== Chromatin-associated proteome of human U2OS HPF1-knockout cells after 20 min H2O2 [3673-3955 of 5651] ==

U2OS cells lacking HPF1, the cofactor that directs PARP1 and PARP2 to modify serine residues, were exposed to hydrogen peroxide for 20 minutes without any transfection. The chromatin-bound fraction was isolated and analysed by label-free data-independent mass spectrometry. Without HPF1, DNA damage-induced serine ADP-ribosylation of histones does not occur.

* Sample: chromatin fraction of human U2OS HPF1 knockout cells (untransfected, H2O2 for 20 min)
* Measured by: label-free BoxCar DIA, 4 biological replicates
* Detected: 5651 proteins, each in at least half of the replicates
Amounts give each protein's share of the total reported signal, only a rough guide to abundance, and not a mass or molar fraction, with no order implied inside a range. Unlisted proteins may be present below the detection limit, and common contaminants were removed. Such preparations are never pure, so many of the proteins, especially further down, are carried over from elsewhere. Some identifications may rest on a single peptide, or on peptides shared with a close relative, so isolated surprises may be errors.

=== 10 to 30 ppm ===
AP2-associated protein kinase 1 (AAK1) [Q2M2I8]: usual location: cell membrane and membrane; Golgi resident protein GCP60 (ACBD3) [Q9H3P7]: usual location: Golgi and mitochondrion; Actin-related protein 10 (ACTR10) [Q9NZ32]: usual location: cytoplasm and cytoskeleton; Adhesion G protein-coupled receptor E5 (ADGRE5) [P48960]: usual location: cell membrane and secreted; Alcohol dehydrogenase class-3 (ADH5) [P11766]: usual location: cytoplasm; Actin filament-associated protein 1 (AFAP1) [Q8N556]: usual location: cytoplasm and cytoskeleton; ATPase family gene 2 protein homolog A (AFG2A) [Q8NB90]: usual location: cytoplasm and mitochondrion; A-kinase anchor protein 9 (AKAP9) [Q99996]: usual location: Golgi and cytoplasm; Aflatoxin B1 aldehyde reductase member 2 (AKR7A2) [O43488]: usual location: mitochondrion and Golgi; Dol-P-Man:Man(5)GlcNAc(2)-PP-Dol alpha-1,3-mannosyltransferase (ALG3) [Q92685]: usual location: endoplasmic reticulum; Angiomotin-like protein 1 (AMOTL1) [Q8IY63]: usual location: cell junction and tight junction; Ankyrin repeat domain-containing protein 11 (ANKRD11) [Q6UB99]: usual location: nucleus; Ankyrin repeat domain-containing protein 17 (ANKRD17) [O75179]: usual location: cytoplasm and nucleus; Anoctamin-6 (ANO6) [Q4KMQ2]: usual location: cell membrane; ADP-ribosylation factor GTPase-activating protein 3 (ARFGAP3) [Q9NP61]: usual location: cytoplasm and Golgi; Rho GTPase-activating protein 1 (ARHGAP1) [Q07960]: usual location: cytoplasm; Rho GTPase-activating protein 10 (ARHGAP10) [A1A4S6]: usual location: cytoplasm and perinuclear region; Rho GTPase-activating protein 12 (ARHGAP12) [Q8IWW6]; Rho GTPase-activating protein 23 (ARHGAP23) [Q9P227]; Rho guanine nucleotide exchange factor 11 (ARHGEF11) [O15085]: usual location: cytoplasm and membrane; AT-rich interactive domain-containing protein 4B (ARID4B) [Q4LE39]: usual location: nucleus and cytoplasm; ADP-ribosylation factor-like protein 3 (ARL3) [P36405]: usual location: Golgi and cytoplasm; Armadillo repeat-containing protein 10 (ARMC10) [Q8N2F6]: usual location: endoplasmic reticulum and mitochondrion; Armadillo repeat-containing X-linked protein 3 (ARMCX3) [Q9UH62]: usual location: mitochondrion and cytoplasm; Arf-GAP with SH3 domain, ANK repeat and PH domain-containing protein 1 (ASAP1) [Q9ULH1]: usual location: cytoplasm and membrane.
Ankyrin repeat and SOCS box protein 15 (ASB15) [Q8WXK1]; Activating signal cointegrator 1 complex subunit 3 (ASCC3) [Q8N3C0]: usual location: nucleus and cytoplasm; Histone chaperone ASF1A (ASF1A) [Q9Y294]: usual location: nucleus and chromosome; Endoplasmic reticulum transmembrane helix translocase (ATP13A1) [Q9HD20]: usual location: endoplasmic reticulum; Calcium-transporting ATPase type 2C member 1 (ATP2C1) [P98194]: usual location: Golgi; ATP synthase F(0) complex subunit j, mitochondrial (ATP5MJ) [P56378]: usual location: mitochondrion; Probable phospholipid-transporting ATPase IIA (ATP9A) [O75110]: usual location: early endosome membrane and recycling endosome membrane; Ataxin-2-like protein (ATXN2L) [Q8WWM7]: usual location: membrane and cytoplasm; Bcl-2 homologous antagonist/killer (BAK1) [Q16611]: usual location: mitochondrion; BCL-6 corepressor (BCOR) [Q6W2J9]: usual location: nucleus; Bone morphogenetic protein 1 (BMP1) [P13497]: usual location: Golgi and secreted; Zinc finger protein basonuclin-2 (BNC2) [Q6ZN30]: usual location: nucleus; BTB/POZ domain-containing protein 9 (BTBD9) [Q96Q07]; Protein C10 (C12orf57) [Q99622]: usual location: cytoplasm; Glycoprotein-N-acetylgalactosamine 3-beta-galactosyltransferase 1 (C1GALT1) [Q9NS00]: usual location: membrane; C2 domain-containing protein 5 (C2CD5) [Q86YS7]: usual location: cytoplasmic vesicle membrane and cytoplasm; Complement C4-A (C4A/C4B) [P0C0L4]: usual location: secreted and synapse; Probable cysteine--tRNA ligase, mitochondrial (CARS2) [Q9HA77]: usual location: mitochondrion; Chromobox protein homolog 7 (CBX7) [O95931]: usual location: nucleus; Coiled-coil domain-containing protein 102A (CCDC102A) [Q96A19]; Coiled-coil domain-containing protein 174 (CCDC174) [Q6PII3]: usual location: nucleus; Mitochondrial potassium channel (CCDC51) [Q96ER9]: usual location: mitochondrion; Coiled-coil domain-containing protein 85B (CCDC85B) [Q15834]: usual location: nucleus and cytoplasm; Cyclin-A2 (CCNA2) [P20248]: usual location: nucleus and cytoplasm; Cyclin-H (CCNH) [P51946]: usual location: nucleus.
Complement decay-accelerating factor (CD55) [P08174]: usual location: cell membrane and secreted; Lymphocyte function-associated antigen 3 (CD58) [P19256]: usual location: cell membrane; Anaphase-promoting complex subunit CDC26 (CDC26) [Q8NHZ8]: usual location: nucleus; Cadherin-13 (CDH13) [P55290]: usual location: cell membrane and cytoplasm; Cyclin-dependent kinase 7 (CDK7) [P50613]: usual location: nucleus and cytoplasm; Craniofacial development protein 1 (CFDP1) [Q9UEE9]: usual location: chromosome and centromere; Cingulin-like protein 1 (CGNL1/CGN) [Q0VF96]: usual location: cell junction and tight junction; MICOS complex subunit MIC19 (CHCHD3) [Q9NX63]: usual location: mitochondrion and cytoplasm; Charged multivesicular body protein 3 (CHMP3) [Q9Y3E7]: usual location: cytoplasm and cytosol; Circadian locomoter output cycles protein kaput (CLOCK) [O15516]: usual location: nucleus and cytoplasm; Claspin (CLSPN) [Q9HAW4]: usual location: nucleus; COP9 signalosome complex subunit 6 (COPS6) [Q7L5N1]: usual location: nucleus and cytoplasm; Ubiquinone biosynthesis protein COQ9, mitochondrial (COQ9) [O75208]: usual location: mitochondrion; Cytochrome c oxidase assembly protein COX20, mitochondrial (COX20) [Q5RI15]: usual location: mitochondrion; Cysteine and glycine-rich protein 3 (CSRP3) [P50461]: usual location: nucleus and cytoplasm; Dynactin subunit 4 (DCTN4) [Q9UJW0]: usual location: cytoplasm and cytoskeleton; Peroxisomal 2,4-dienoyl-CoA reductase [(3E)-enoyl-CoA-producing] (DECR2) [Q9NUI1]: usual location: peroxisome; DnaJ homolog subfamily B member 2 (DNAJB2) [P25686]: usual location: cytoplasm and nucleus; DnaJ homolog subfamily B member 5 (DNAJB5) [O75953]; DnaJ homolog subfamily C member 21 (DNAJC21) [Q5F1R6]: usual location: cytoplasm and nucleus; Dynamin-1-like protein (DNM1L) [O00429]: usual location: cytoplasm and cytosol; Dynamin-3 (DNM3) [Q9UQ16]: usual location: cytoplasm and cytoskeleton; UDP-N-acetylglucosamine--dolichyl-phosphate N-acetylglucosaminephosphotransferase (DPAGT1) [Q9H3H5]: usual location: endoplasmic reticulum; Enoyl-CoA hydratase domain-containing protein 3, mitochondrial (ECHDC3) [Q96DC8]: usual location: mitochondrion; Selenocysteine-specific elongation factor (EEFSEC) [P57772]: usual location: cytoplasm and nucleus.
Ephrin-B1 (EFNB1) [P98172]: usual location: cell membrane and membrane raft; Etoposide-induced protein 2.4 homolog (EI24) [O14681]: usual location: nucleus and cytoplasm; Engulfment and cell motility protein 2 (ELMO2) [Q96JJ3]: usual location: cytoplasm and cytosol; Epidermal growth factor receptor substrate 15 (EPS15) [P42566]: usual location: cytoplasm and cell membrane; 3'-5' exoribonuclease 1 (ERI1) [Q8IV48]: usual location: cytoplasm and nucleus; Erlin-2 (ERLIN2) [O94905]: usual location: endoplasmic reticulum; Splicing factor ESS-2 homolog (ESS2) [Q96DF8]: usual location: nucleus; Serine protease FAM111B (FAM111B) [Q6SJ93]; Protein FAM133B (FAM133B/FAM133A) [Q5BKY9]; Filamin-binding LIM protein 1 (FBLIM1) [Q8WUP2]: usual location: cell junction and focal adhesion; Acidic fibroblast growth factor intracellular-binding protein (FIBP) [O43427]: usual location: nucleus and endomembrane system; Formin-binding protein 1-like (FNBP1L) [Q5T0N5]: usual location: cytoplasm and cytoskeleton; Gamma-aminobutyric acid receptor-associated protein-like 2 (GABARAPL2) [P60520]: usual location: cytoplasmic vesicle and autophagosome; Large ribosomal subunit protein mL64 (GADD45GIP1) [Q8TAE8]: usual location: mitochondrion and nucleus; GATA zinc finger domain-containing protein 1 (GATAD1) [Q8WUU5]: usual location: nucleus; Glutamyl-tRNA(Gln) amidotransferase subunit C, mitochondrial (GATC) [O43716]: usual location: mitochondrion; Glycine cleavage system H protein, mitochondrial (GCSH) [P23434]: usual location: mitochondrion; Ribosome-releasing factor 2, mitochondrial (GFM2) [Q969S9]: usual location: mitochondrion; Glucose-fructose oxidoreductase domain-containing protein 2 (GFOD2) [Q3B7J2]: usual location: secreted and extracellular space; GRB10-interacting GYF protein 2 (GIGYF2) [Q6Y7W6]; ARF GTPase-activating protein GIT1 (GIT1) [Q9Y2X7]: usual location: cytoplasm and synapse; ARF GTPase-activating protein GIT2 (GIT2/GIT1) [Q14161]; Glyoxalase domain-containing protein 4 (GLOD4) [Q9HC38]: usual location: mitochondrion; Vesicle transport protein GOT1B (GOLT1B) [Q9Y3E0]: usual location: Golgi; G patch domain-containing protein 8 (GPATCH8) [Q9UKJ3].
Transmembrane glycoprotein NMB (GPNMB) [Q14956]: usual location: cell membrane and melanosome membrane; G protein-regulated inducer of neurite outgrowth 1 (GPRIN1) [Q7Z2K8]: usual location: cell membrane and cell projection; COP9 signalosome complex subunit 1 (GPS1) [Q13098]: usual location: cytoplasm and nucleus; Transcription initiation factor IIA subunit 2 (GTF2A2) [P52657]: usual location: nucleus; General transcription factor IIF subunit 1 (GTF2F1) [P35269]: usual location: nucleus; Host cell factor 2 (HCFC2) [Q9Y5Z7]: usual location: cytoplasm and nucleus; Protein HEG homolog 1 (HEG1) [Q9ULI3]: usual location: cell membrane and cell junction; Protein HEXIM1 (HEXIM1) [O94992]: usual location: nucleus and cytoplasm; Hexokinase-2 (HK2) [P52789]: usual location: mitochondrion and cytoplasm; Hydroxymethylglutaryl-CoA synthase, cytoplasmic (HMGCS1) [Q01581]: usual location: cytoplasm; Hypoxanthine-guanine phosphoribosyltransferase (HPRT1) [P00492]: usual location: cytoplasm; 17S U2 SnRNP complex component HTATSF1 (HTATSF1) [O43719]: usual location: nucleus and chromosome; Immediate early response 3-interacting protein 1 (IER3IP1) [Q9Y5U9]: usual location: endoplasmic reticulum; Gamma-interferon-inducible lysosomal thiol reductase (IFI30) [P13284]: usual location: secreted and lysosome; Interferon gamma receptor 2 (IFNGR2) [P38484]: usual location: cell membrane and cytoplasmic vesicle membrane; Immunoglobulin superfamily member 8 (IGSF8) [Q969P0]: usual location: cell membrane; Importin-4 (IPO4) [Q8TEX9]: usual location: cytoplasm and nucleus; Interferon regulatory factor 2-binding protein 2 (IRF2BP2/IRF2BP1/IRF2BPL) [Q7Z5L9]: usual location: cytoplasm and nucleus; Protein Jumonji (JARID2) [Q92833]: usual location: nucleus; Jerky protein homolog-like (JRKL) [Q9Y4A0]: usual location: nucleus; KAT8 regulatory NSL complex subunit 3 (KANSL3) [Q9P2N6]: usual location: nucleus and mitochondrion; Kinesin-like protein KIF18B (KIF18B) [Q86Y91]: usual location: nucleus and cytoplasm; Kinesin-like protein KIF27 (KIF27) [Q86VH2]: usual location: cytoplasm and cytoskeleton; Kin of IRRE-like protein 1 (KIRREL1) [Q96J84]: usual location: cell membrane; Linker for activation of T-cells family member 2 (LAT2) [Q9GZY6]: usual location: cell membrane.
Leucine-rich repeat and calponin homology domain-containing protein 4 (LRCH4) [O75427]: usual location: cell membrane; Leucine-rich repeat-containing protein 1 (LRRC1) [Q9BTT6]: usual location: cytoplasm and membrane; Protein LSM12 (LSM12) [Q3MHD2]: usual location: cytoplasm; Mitotic spindle assembly checkpoint protein MAD1 (MAD1L1) [Q9Y6D9]: usual location: nucleus and chromosome; Microtubule-associated protein 1S (MAP1S) [Q66K74]: usual location: nucleus and cytoplasm; Mitogen-activated protein kinase kinase kinase 3 (MAP3K3) [Q99759]; MAP/microtubule affinity-regulating kinase 3 (MARK3) [P27448]: usual location: cell membrane and cell projection; Enoyl-[acyl-carrier-protein] reductase, mitochondrial (MECR) [Q9BV79]: usual location: mitochondrion and cytoplasm; Mediator of RNA polymerase II transcription subunit 11 (MED11) [Q9P086]: usual location: nucleus; Mediator of RNA polymerase II transcription subunit 19 (MED19) [A0JLT2]: usual location: nucleus; Mediator of RNA polymerase II transcription subunit 6 (MED6) [O75586]: usual location: nucleus; Meiosis-specific protein MEI4 (MEI4) [A8MW99]: usual location: chromosome; Ribosome assembly protein METTL17, mitochondrial (METTL17) [Q9H7H0]: usual location: mitochondrion; Mitofusin-1 (MFN1) [Q8IWA4]: usual location: mitochondrion and cytoplasm; Transport and Golgi organization protein 1 homolog (MIA3) [Q5JRA6]: usual location: endoplasmic reticulum; Protein ENL (MLLT1) [Q03111]: usual location: nucleus; CDK-activating kinase assembly factor MAT1 (MNAT1) [P51948]: usual location: nucleus; Max-binding protein MNT (MNT) [Q99583]: usual location: nucleus; rRNA methyltransferase 2, mitochondrial (MRM2) [Q9UI43]: usual location: mitochondrion; Large ribosomal subunit protein uL10m (MRPL10) [Q7Z7H8]: usual location: mitochondrion; Large ribosomal subunit protein uL30m (MRPL30) [Q8TCC3]: usual location: mitochondrion; Small ribosomal subunit protein uS10m (MRPS10) [P82664]: usual location: mitochondrion; RNA-binding protein Musashi homolog 1 (MSI1) [O43347]: usual location: cytoplasm and nucleus; E3 ubiquitin-protein ligase MSL2 (MSL2) [Q9HCI7]: usual location: nucleus and chromosome; MSL complex subunit 3 (MSL3) [Q8N5Y2]: usual location: nucleus.
Transcription termination factor 3, mitochondrial (MTERF3) [Q96E29]: usual location: mitochondrion; Max dimerization protein 3 (MXD3) [Q9BW11]: usual location: nucleus; Myeloid-associated differentiation marker (MYADM) [Q96S97]: usual location: membrane; MYG1 exonuclease (MYG1) [Q9HB07]: usual location: nucleus and nucleoplasm; Unconventional myosin-XVIIIb (MYO18B) [Q8IUG5]: usual location: cytoplasm and nucleus; Deubiquitinase MYSM1 (MYSM1) [Q5VVJ2]: usual location: nucleus and cytoplasm; SOSS complex subunit B1 (NABP2) [Q9BQ15]: usual location: nucleus; Alpha-N-acetylgalactosaminidase (NAGA) [P17050]: usual location: lysosome; Condensin-2 complex subunit D3 (NCAPD3) [P42695]: usual location: nucleus; Nuclear distribution protein nudE homolog 1 (NDE1) [Q9NXR1]: usual location: cytoplasm and cytoskeleton; Necdin (NDN) [Q99608]: usual location: perikaryon and nucleus; NADH dehydrogenase [ubiquinone] 1 beta subcomplex subunit 5, mitochondrial (NDUFB5) [O43674]: usual location: mitochondrion; NADH dehydrogenase [ubiquinone] 1 beta subcomplex subunit 7 (NDUFB7) [P17568]: usual location: mitochondrion; Nuclear factor of activated T-cells 5 (NFAT5) [O94916]: usual location: nucleus and cytoplasm; 60S ribosomal export protein NMD3 (NMD3) [Q96D46]: usual location: cytoplasm and nucleus; Puromycin-sensitive aminopeptidase (NPEPPS) [P55786]: usual location: cytoplasm and cytosol; Oxidized purine nucleoside triphosphate hydrolase (NUDT1) [P36639]: usual location: cytoplasm and cytosol; Acyl-coenzyme A diphosphatase NUDT19 (NUDT19) [A8MXV4]: usual location: peroxisome; ADP-ribose pyrophosphatase, mitochondrial (NUDT9) [Q9BW91]: usual location: mitochondrion; Optic atrophy 3 protein (OPA3) [Q9H6K4]: usual location: mitochondrion; Origin recognition complex subunit 6 (ORC6) [Q9Y5N6]: usual location: nucleus; Endoplasmic reticulum protein SC65 (P3H4) [Q92791]: usual location: endoplasmic reticulum; Platelet-activating factor acetylhydrolase IB subunit beta (PAFAH1B1) [P43034]: usual location: cytoplasm and cytoskeleton; Peptidyl-glycine alpha-amidating monooxygenase (PAM) [P19021]: usual location: cytoplasmic vesicle and secretory vesicle membrane; Poly(A) polymerase alpha (PAPOLA/PAPOLG) [P51003]: usual location: cytoplasm and nucleus.
Probable proline--tRNA ligase, mitochondrial (PARS2) [Q7L3T8]: usual location: mitochondrion; Protein-L-isoaspartate(D-aspartate) O-methyltransferase (PCMT1) [P22061]: usual location: cytoplasm and cytosol; Prefoldin subunit 4 (PFDN4) [Q9NQP4]: usual location: nucleus and cytoplasm; Phytanoyl-CoA dioxygenase, peroxisomal (PHYH) [O14832]: usual location: peroxisome; Phosphatidylinositol 4-kinase type 2-alpha (PI4K2A) [Q9BTU6]: usual location: Golgi and membrane raft; Phosphatidylinositol 4-kinase alpha (PI4KA) [P42356]: usual location: cytoplasm and cell membrane; Probable thioesterase PNKD (PNKD) [Q8N490]: usual location: cell membrane and mitochondrion; DNA polymerase epsilon subunit 2 (POLE2) [P56282]: usual location: nucleus; Nuclear envelope pore membrane protein POM 121 (POM121) [Q96HA1]: usual location: nucleus and nuclear pore complex; Serine/threonine-protein phosphatase 2A 65 kDa regulatory subunit A beta isoform (PPP2R1B) [P30154]; Serine/threonine-protein phosphatase 6 catalytic subunit (PPP6C) [O00743]: usual location: mitochondrion and cytoplasm; DNA primase small subunit (PRIM1) [P49642]; cAMP-dependent protein kinase catalytic subunit alpha (PRKACA) [P17612]: usual location: cytoplasm and cell membrane; Protein PRRC1 (PRRC1) [Q96M27]: usual location: Golgi and cytoplasm; Presenilin-1 (PSEN1) [P49768]: usual location: endoplasmic reticulum and Golgi; Proteasome subunit alpha type-2 (PSMA2) [P25787]: usual location: cytoplasm and nucleus; Pentatricopeptide repeat-containing protein 1, mitochondrial (PTCD1) [O75127]: usual location: mitochondrion; Glutamine and serine-rich protein 1 (QSER1) [Q2KHR3]: usual location: chromosome; Ras-related protein Rab-22A (RAB22A) [Q9UL26]: usual location: endosome membrane and cell membrane; Ras-related protein Rab-34 (RAB34) [Q9BZG1]: usual location: cytoplasm and Golgi; Ras-associated and pleckstrin homology domains-containing protein 1 (RAPH1) [Q70E73]: usual location: cell membrane and cell projection; Ras GTPase-activating protein 3 (RASA3) [Q14644]: usual location: cell membrane; Retinoblastoma-associated protein (RB1) [P06400]: usual location: nucleus and cytoplasm; Retinol-binding protein 1 (RBP1) [P09455]: usual location: cytoplasm and lipid droplet; RELT-like protein 1 (RELL1) [Q8IUW5]: usual location: cell membrane.
RNA exonuclease 1 homolog (REXO1) [Q8N1G1]: usual location: nucleus; Required for meiotic nuclear division protein 1 homolog (RMND1) [Q9NWS8]: usual location: mitochondrion; E3 ubiquitin-protein ligase RNF113A (RNF113A) [O15541]: usual location: nucleus; E3 ubiquitin-protein ligase RNF168 (RNF168) [Q8IYW5]: usual location: nucleus; Roundabout homolog 1 (ROBO1) [Q9Y6N7]: usual location: cell membrane and cell projection; Lysine-specific demethylase 9 (RSBN1) [Q5VWQ0]: usual location: nucleus; Protein salvador homolog 1 (SAV1) [Q9H4B6]: usual location: nucleus and cytoplasm; Protein SCAI (SCAI) [Q8N9R8]: usual location: membrane and nucleus; Protein SCO2 homolog, mitochondrial (SCO2) [O43819]: usual location: mitochondrion; Syndecan-4 (SDC4) [P31431]: usual location: membrane and secreted; Sentrin-specific protease 1 (SENP1) [Q9P0U3]: usual location: nucleus and cytoplasm; Sentrin-specific protease 2 (SENP2) [Q9HC62]: usual location: nucleus and nuclear pore complex; Sentrin-specific protease 7 (SENP7) [Q9BQF6]: usual location: cytoplasm; SAGA-associated factor 29 (SGF29) [Q96ES7]: usual location: nucleus; Sigma non-opioid intracellular receptor 1 (SIGMAR1) [Q99720]: usual location: nucleus and cytoplasmic vesicle; SIN3-HDAC complex-associated factor (SINHCAF) [Q9NP50]: usual location: nucleus; NAD-dependent protein deacetylase sirtuin-3, mitochondrial (SIRT3) [Q9NTG7]: usual location: mitochondrion; Solute carrier family 12 member 7 (SLC12A7) [Q9Y666]: usual location: cell membrane; Mothers against decapentaplegic homolog 1 (SMAD1/SMAD5) [Q15797]: usual location: cytoplasm and nucleus; Transcription factor Sp1 (SP1) [P08047]: usual location: nucleus and cytoplasm; Kinetochore protein Spc25 (SPC25) [Q9HBM1]: usual location: nucleus and chromosome; Maspardin (SPG21) [Q9NZD8]: usual location: cytoplasm and cytosol; Single-stranded DNA-binding protein 4 (SSBP4/SSBP3) [Q9BWG4]: usual location: nucleus; Serine/threonine-protein kinase 25 (STK25/STK26/STK24) [O00506]: usual location: cytoplasm and Golgi; Serine/threonine-protein kinase 26 (STK26/STK24) [Q9P289]: usual location: cytoplasm and Golgi.
Striatin-3 (STRN3) [Q13033]: usual location: cytoplasm and membrane; Syntaxin-4 (STX4) [Q12846]: usual location: cell membrane and cell projection; Synaptotagmin-like protein 4 (SYTL4) [Q96C24]: usual location: membrane and cell membrane; TATA box-binding protein-associated factor RNA polymerase I subunit C (TAF1C) [Q15572]: usual location: nucleus and nucleolus; Transcription initiation factor TFIID subunit 7 (TAF7) [Q15545]: usual location: nucleus; Phosphatidate cytidylyltransferase, mitochondrial (TAMM41) [Q96BW9]: usual location: mitochondrion; Protein TANC1 (TANC1) [Q9C0D5]: usual location: postsynaptic density; Threonine aspartase 1 (TASP1) [Q9H6P5]; Tubulin-specific chaperone C (TBCC) [Q15814]: usual location: cytoplasm; V-type proton ATPase 116 kDa subunit a 3 (TCIRG1) [Q13488]: usual location: membrane; Transcription factor CP2-like protein 1 (TFCP2L1) [Q9NZI6]: usual location: nucleus; Homeobox protein TGIF1 (TGIF1) [Q15583]: usual location: nucleus; Trans-Golgi network integral membrane protein 2 (TGOLN2) [O43493]: usual location: cell membrane and Golgi; TIMELESS-interacting protein (TIPIN) [Q9BVW5]: usual location: cytoplasm and nucleus; Thymidine kinase 2, mitochondrial (TK2) [O00142]: usual location: mitochondrion; Transketolase (TKT) [P29401]; Transducin-like enhancer protein 3 (TLE3) [Q04726]: usual location: nucleus; Transmembrane protein 263 (TMEM263) [Q8WUH6]: usual location: membrane; Protein O-mannosyl-transferase TMTC3 (TMTC3) [Q6ZXV5]: usual location: membrane and endoplasmic reticulum; Thioredoxin-related transmembrane protein 4 (TMX4) [Q9H1E5]: usual location: nucleus and endoplasmic reticulum; Tensin-2 (TNS2/TNS3/TNS1) [Q63HR2]: usual location: cell junction and focal adhesion; DNA topoisomerase 3-beta-1 (TOP3B/TOP3A) [O95985]; Torsin-1A (TOR1A) [O14656]: usual location: endoplasmic reticulum and nucleus; Tumor protein p53-inducible protein 11 (TP53I11) [O14683]: usual location: membrane; EKC/KEOPS complex subunit TPRKB (TPRKB) [Q9Y3C4]: usual location: cytoplasm and cytosol.
TraB domain-containing protein (TRABD) [Q9H4I3]; E3 ubiquitin-protein ligase TRAF7 (TRAF7) [Q6Q0C0]: usual location: cytoplasmic vesicle and cytoplasm; E3 ubiquitin/ISG15 ligase TRIM25 (TRIM25) [Q14258]: usual location: cytoplasm and stress granule; tRNA (uracil-5-)-methyltransferase homolog B (TRMT2B) [Q96GJ1]: usual location: mitochondrion; tRNA (adenine(58)-N(1))-methyltransferase non-catalytic subunit TRM6 (TRMT6) [Q9UJA5]: usual location: nucleus; Mitochondrial tRNA-specific 2-thiouridylase 1 (TRMU) [O75648]: usual location: mitochondrion; Gamma-tubulin complex component 2 (TUBGCP2) [Q9BSJ2]: usual location: cytoplasm and cytoskeleton; Twinkle mtDNA helicase (TWNK) [Q96RR1]: usual location: mitochondrion; Uveal autoantigen with coiled-coil domains and ankyrin repeats (UACA) [Q9BZF9]: usual location: nucleus and cytoplasm; Ubinuclein-2 (UBN2) [Q6ZU65]; Ubiquitin domain-containing protein 2 (UBTD2/UBTD1) [Q8WUN7]: usual location: cytoplasm; Ufm1-specific protease 2 (UFSP2) [Q9NUQ7]: usual location: endoplasmic reticulum and cytoplasm; Ubiquitin carboxyl-terminal hydrolase 14 (USP14) [P54578]: usual location: cytoplasm and cell membrane; Ubiquitin carboxyl-terminal hydrolase 16 (USP16) [Q9Y5T5]: usual location: nucleus and cytoplasm; USP6 N-terminal-like protein (USP6NL) [Q92738]: usual location: Golgi and cytoplasmic vesicle; UDP-glucuronic acid decarboxylase 1 (UXS1) [Q8NBZ7]: usual location: Golgi; Vacuolar protein sorting-associated protein 26B (VPS26B) [Q4G0F5]: usual location: cytoplasm and membrane; von Willebrand factor A domain-containing protein 8 (VWA8) [A3KMH1]: usual location: mitochondrion and peroxisome; Actin nucleation-promoting factor WASL (WASL) [O00401]: usual location: cytoplasm and cytoskeleton; WD repeat and HMG-box DNA-binding protein 1 (WDHD1) [O75717]: usual location: nucleus and nucleoplasm; Exportin-5 (XPO5) [Q9HAV4]: usual location: nucleus and cytoplasm; Exportin-7 (XPO7) [Q9UIA9]: usual location: cytoplasm and nucleus; YEATS domain-containing protein 2 (YEATS2) [Q9ULM3]: usual location: nucleus; Zinc finger C3HC-type protein 1 (ZC3HC1) [Q86WB0]: usual location: nucleus; Zinc finger C3H1 domain-containing protein (ZFC3H1) [O60293]: usual location: nucleus.
Zinc finger translocation-associated protein (ZFTA) [C9JLR9]; E3 SUMO-protein ligase ZNF451 (ZNF451) [Q9Y4E5]: usual location: nucleus and pml body; Zinc finger protein 48 (ZNF48) [Q96MX3]: usual location: nucleus; Zinc finger protein 512B (ZNF512B) [Q96KM6]: usual location: nucleus; Zinc finger protein 516 (ZNF516) [Q92618]: usual location: nucleus; Cytoplasmic 60S subunit biogenesis factor ZNF622 (ZNF622) [Q969S3]: usual location: cytoplasm and nucleus; Zinc finger protein 629 (ZNF629) [Q9UEG4]: usual location: nucleus; Centromere/kinetochore protein zw10 homolog (ZW10) [O43264]: usual location: cytoplasm and endoplasmic reticulum.